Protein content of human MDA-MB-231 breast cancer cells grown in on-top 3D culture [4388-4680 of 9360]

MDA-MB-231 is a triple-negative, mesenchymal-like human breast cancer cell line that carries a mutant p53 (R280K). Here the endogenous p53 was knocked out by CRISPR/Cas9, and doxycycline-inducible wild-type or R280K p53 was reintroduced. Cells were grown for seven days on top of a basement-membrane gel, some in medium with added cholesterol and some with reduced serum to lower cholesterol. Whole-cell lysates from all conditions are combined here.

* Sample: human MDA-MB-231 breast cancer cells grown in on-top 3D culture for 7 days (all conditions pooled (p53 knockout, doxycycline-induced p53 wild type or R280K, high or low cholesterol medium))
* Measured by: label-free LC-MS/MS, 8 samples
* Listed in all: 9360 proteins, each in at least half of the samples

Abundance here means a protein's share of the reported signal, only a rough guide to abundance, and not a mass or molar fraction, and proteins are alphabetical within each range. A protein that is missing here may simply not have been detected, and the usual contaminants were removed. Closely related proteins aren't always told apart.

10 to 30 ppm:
* ABCA6
* ABCB6
* ABHD6
* ACP6
* ACSF3
* ACYP2
* ADARB1
* AFG2B
* AGA
* AKAP11
* AKR1C1
* ALG6
* APH1A
* APPL2
* ARHGEF11
* ARHGEF5
* ARID1B
* ASAP3
* ATE1
* ATG16L1
* ATP11A
* ATP6V0A2
* ATPAF1
* BABAM1
* BAK1
* BCL10
* BID
* BMP2K
* C17orf75
* C2CD2L
* C8orf33
* CAMK2G
* CAMSAP1
* CASP4
* CBLB
* CBX4
* CCDC137
* CCDC90B
* CCDC97
* CCPG1
* CDK11B
* CDK16
* CDK6
* CDYL
* CEP170B
* CEP250
* CEP43
* CHAF1A
* CHUK
* CNPY4
* COMMD10
* COX18
* CRIM1
* CTDSPL2
* CWF19L2
* CYBA
* CYHR1
* CYP2U1
* DAD1
* DCAF6
* DDA1
* DEPDC1
* DGUOK
* DHRS11
* DHX34
* DMXL1
* DNAJC8
* DNASE1L1
* DOCK6
* DPH5
* EIF4E2
* ELP4
* ENPP5
* EPHB4
* ERI3
* FAM210A
* FAM241A
* FAM76B
* FAM98A
* FBXL18
* FBXO22
* FBXO7
* FBXW11
* FCHO2
* FHIP2A
* FIBP
* FTSJ1
* GALM
* GATD1
* GEMIN2
* GIT2
* GLIPR2
* GLTP
* GMIP
* GNA15
* GOLT1B
* GPAT4
* GPATCH4
* GPR108
* GRAMD1A
* GTPBP1
* GYS2
* HAUS4
* HAUS5
* HDDC2
* HEATR6
* HEXIM1
* HIKESHI
* HIRA
* HLA-E
* HLTF
* HMCES
* HPS6
* HSF1
* KATNA1
* KCT2
* KCTD3
* KDR
* KIF15
* KIF21A
* KMT2D
* LDLRAP1
* LLPH
* LPIN2
* LRSAM1
* MACO1
* MAP3K20
* MARF1
* MARS2
* MAU2
* MBD3
* MED17
* MED27
* MEF2D
* MEGF9
* METTL14
* MICAL1
* MICALL1
* MICU2
* MLST8
* MMGT1
* MMS22L
* MTERF3
* MTHFR
* MTRR
* MUC1
* MYO5C
* NAPRT
* NAV2
* NBEAL1
* NBR1
* NCK2
* NCOA3
* NDFIP1
* NDUFA6
* NDUFAF5
* NKAP
* NKTR
* NME6
* NPEPL1
* NRF1
* NSD3
* NSMCE4A
* NUBP2
* NUDT1
* NUP42
* OSBP2
* OSBPL2
* OSBPL5
* OSMR
* PAG1
* PARD6B
* PARP12
* PARP14
* PCBP3
* PCF11
* PDLIM2
* PEX1
* PFKFB4
* PIEZO1
* PIH1D1
* PLAAT3
* PLCD1
* PLCG2
* PM20D2
* POC5
* POLA2
* PPHLN1
* PPP6R2
* PPTC7
* PRAG1
* PRKCI
* PRPF39
* PRRC2B
* PSMG3
* PTPRK
* PTRH1
* PTS
* PURA
* PXK
* Q6ZSR9 – Uncharacterized protein FLJ45252
* QRSL1
* RAB20
* RAB31
* RABGAP1L
* RAD1
* RAP2C
* RAPGEF2
* RB1CC1
* RBFOX2
* RCC1L
* RCN3
* RECQL5
* RIOK1
* RPAP1
* RPAP2
* RPP40
* RPS19BP1
* RRP36
* S100A3
* SAMD9
* SAR1B
* SCAF8
* SDF2L1
* SDR16C5
* SEC11C
* SELENOO
* SETD1A
* SGPL1
* SHCBP1
* SIRT2
* SLC12A7
* SLC25A40
* SLC38A1
* SLC4A7
* SMAP1
* SMYD5
* SNAPIN
* SNX15
* SPAG5
* SPAG7
* SQLE
* SRA1
* SRC
* STARD7
* STAU2
* STK26
* SYDE1
* SYF2
* SYNJ1
* SYTL4
* SYVN1
* TBC1D10B
* TDP1
* TEX2
* THEM4
* THOC7
* TLE3
* TMEM63B
* TOR3A
* TOR4A
* TPBG
* TRAF2
* TRAPPC1
* TRAPPC12
* TRNT1
* TSEN54
* TTC27
* TTL
* TYSND1
* UAP1L1
* UBE2L6
* UBIAD1
* UBQLN4
* UEVLD
* USP40
* UTP3
* VPS18
* VPS39
* WBP4
* WDR45B
* YEATS2
* YEATS4
* YTHDF3
* ZC3HAV1L
* ZDHHC13
* ZFP36L1
* ZFYVE19
* ZHX1
* ZMYM1
* ZNF384
* ZNF428
* ZNF608